## Arpc3 Actin-related protein 2/3 complex subunit 3, Rattus norvegicus

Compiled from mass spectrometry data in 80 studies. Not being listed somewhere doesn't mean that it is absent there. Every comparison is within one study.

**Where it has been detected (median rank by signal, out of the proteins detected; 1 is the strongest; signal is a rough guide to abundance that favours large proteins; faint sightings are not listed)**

- glomerulus | no. 93 of 6200 (1 study)
- cerebral cortex | no. 120 of 3900 (1 study)
- lung | no. 210 of 7600 (2 studies, 130 to 290)
- NR8383 cells | no. 200 of 6000 (1 study)
- kidney tubules | no. 350 of 5900 (1 study)
- INS-1E cells | no. 490 of 10000 (1 study)
- Sertoli cells | no. 370 of 4400 (1 study)
- cerebellum molecular layer | no. 420 of 5100 (1 study)
- frontal cortex | no. 540 of 5800 (2 studies, 440 to 630)
- cerebellar white matter | no. 530 of 4900 (1 study)
- bone marrow mesenchymal stromal cells | no. 730 of 7300 (1 study)
- brain | no. 500 of 3300 (5 studies, 400 to 780)
- kidney | no. 700 of 6200 (4 studies, 530 to 3200)
- thymus | no. 550 of 3800 (1 study)
- oligodendrocyte precursor cells | no. 530 of 3400 (1 study)
- cortical neurons | no. 530 of 3300 (2 studies, 440 to 610)
- PC12 cells | no. 590 of 3700 (2 studies, 460 to 720)
- neocortex | no. 570 of 3300 (1 study)
- trigeminal ganglion | no. 710 of 4800 (1 study)
- skeletal muscle | no. 630 of 3400 (1 study)
- hippocampus | no. 700 of 4200 (10 studies, middle half 460 to 1200)
- C6 cells | no. 340 of 770 (1 study)
- medial prefrontal cortex | no. 830 of 4500 (1 study)
- submandibular gland | no. 880 of 4700 (1 study)
- spermatocytes | no. 850 of 4300 (1 study)
- periodontal ligament | no. 340 of 600 (1 study)
- testis | no. 920 of 4400 (2 studies, 900 to 940)
- spermatids | no. 960 of 4200 (1 study)
- colon | no. 620 of 1800 (1 study)
- cardiac fibroblasts | no. 790 of 2800 (1 study)
- cardiomyocytes | no. 960 of 4000 (3 studies, 410 to 2300)
- cultured neuronal cells | no. 1200 of 6300 (1 study)
- heart | no. 1000 of 4500 (6 studies, 860 to 2000)
- urine | no. 700 of 1900 (1 study)
- liver | no. 1000 of 3700 (7 studies, 800 to 1700)
- RCS cells | no. 960 of 3400 (1 study)
- right ventricle | no. 1200 of 5300 (1 study)
- prostate | no. 1000 of 3900 (1 study)
- left ventricle | no. 1200 of 5400 (1 study)
- astrocytes | no. 820 of 2200 (2 studies, 470 to 1200)
- right atrium | no. 1300 of 5700 (1 study)
- INS-1 cells | no. 1200 of 4600 (1 study)
- R28 cells | no. 1200 of 4200 (1 study)
- left atrium | no. 1400 of 5600 (1 study)
- heart left ventricle | no. 1100 of 3400 (3 studies, 940 to 1700)
- neurointermediate lobe of pituitary | no. 1700 of 7400 (2 studies, 1600 to 1800)
- nucleus accumbens | no. 1500 of 5900 (2 studies, 810 to 2300)
- ovary | no. 990 of 2400 (1 study)
- primary hepatocytes | no. 980 of 2200 (1 study)
- spinal dorsal horn | no. 900 of 1700 (1 study)
- blood | no. 810 of 1400 (1 study)
- medial amygdala | no. 1500 of 4500 (1 study)
- spinal cord | no. 1800 of 6700 (2 studies, 860 to 2800)
- cochlea | no. 1200 of 2000 (1 study)
- atrial cardiomyocytes | no. 2100 of 4400 (1 study)
- primitive heart tube | no. 3900 of 7100 (1 study)
- heart primordium | no. 4100 of 7200 (1 study)

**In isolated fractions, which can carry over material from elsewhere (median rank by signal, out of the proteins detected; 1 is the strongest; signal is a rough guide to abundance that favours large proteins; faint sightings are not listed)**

- INS-1E cells, cytoplasm | no. 160 of 6800 (1 study)
- brain, synaptic vesicles | no. 170 of 2300 (2 studies, 160 to 190)
- frontal cortex, synaptosomes | no. 690 of 6700 (1 study)
- INS-1E cells, nucleus | no. 980 of 9300 (1 study)
- hippocampus, synaptoneurosomes | no. 680 of 3800 (1 study)
- hippocampus, synaptosomes | no. 530 of 2100 (1 study)
- liver, microsomes | no. 1300 of 5400 (1 study)
- L6 myoblasts, membranes | no. 1800 of 6200 (1 study)

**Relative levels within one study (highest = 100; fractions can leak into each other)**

- lung 100, kidney 75, skeletal muscle 43, testis 29
- brain 100, kidney 78, liver 50, testis 45
- fractions of INS-1E cells: cytoplasm 100, whole 24, nucleus 16, membranes 2

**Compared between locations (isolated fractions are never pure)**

- Rattus norvegicus brain | synaptic vesicle fraction vs synaptosome fraction | 3× higher (n=3)
- Rattus norvegicus | brain vs liver | 2× higher (n=3)
- Rattus norvegicus INS-1E cells | cytoplasm vs total lysate | 3.1× higher (n=3)
- Rattus norvegicus INS-1E cells | membrane fraction vs total lysate | 14× lower (n=3)
- Rattus norvegicus INS-1E cells | nucleus vs total lysate | 1.5× lower (n=3)
- Rattus norvegicus | kidney vs liver | 1.5× higher (n=3)
- Rattus norvegicus | tubules vs glomeruli, after ex vivo perifusion | 2.9× lower (n=3)
- Rattus norvegicus | testis vs kidney | 2.5× lower (n=4)